**moaC (Cyclic pyranopterin monophosphate synthase), Bordetella pertussis [Q7VVF8]**

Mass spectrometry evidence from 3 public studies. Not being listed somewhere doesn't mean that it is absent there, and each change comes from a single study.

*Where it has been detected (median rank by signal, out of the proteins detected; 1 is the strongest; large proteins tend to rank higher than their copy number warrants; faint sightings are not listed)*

* cultured cells	#450 of 1500 (3 studies, 390 to 820)

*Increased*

* iron-depleted vs iron-replete medium, hfq mutant [Bordetella pertussis Tohama I cultured in Steiner-Scholte medium]: 2.3-fold (n=4)

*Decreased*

* hfq deletion vs wild type, both in iron-replete medium [Bordetella pertussis Tohama I cultured in Steiner-Scholte medium]: 3.1-fold (n=4)
* iron-depleted vs iron-replete medium, wild type [Bordetella pertussis Tohama I cultured in Steiner-Scholte medium]: 1.6-fold (n=4)